**Clostridioides difficile coaX – Type III pantothenate kinase**

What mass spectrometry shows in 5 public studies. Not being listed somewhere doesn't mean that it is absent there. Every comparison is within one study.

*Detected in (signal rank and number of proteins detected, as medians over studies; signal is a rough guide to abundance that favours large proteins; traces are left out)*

* cultured cells (Clostridioides difficile with Agathobacter rectalis): #320 of 1700 (1 study)
* cultured cells: #450 of 1600 (3 studies, 440 to 500)
* spores: #700 of 1100 (1 study)

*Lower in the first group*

* spores vs vegetative cells [spores of Clostridioides difficile 630 vs vegetative cells of Clostridioides difficile 630 grown in culture]: 3.7x (n=3)